**Protein S100-A3 (S100a3), Mus musculus [P62818]**

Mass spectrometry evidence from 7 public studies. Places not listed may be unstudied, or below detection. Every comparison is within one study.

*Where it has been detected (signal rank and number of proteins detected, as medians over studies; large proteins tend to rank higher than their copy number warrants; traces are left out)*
- skin; #370 of 5400 (2 studies, 99 to 640)
- forepaw; #380 of 1800 (1 study)
- paw skin; #2600 of 6900 (2 studies, 2500 to 2700)

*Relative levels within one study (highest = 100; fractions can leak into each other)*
- paw skin 100, sciatic nerve 13

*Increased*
- Foxn1 overexpression vs GFP control, both in normoxia, in cultured mouse keratinocytes co-cultured with dermal fibroblasts: 4.6x

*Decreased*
- imiquimod with vehicle gel vs vehicle gel only, in back skin of adult mice: quantified only in vehicle control (n=6)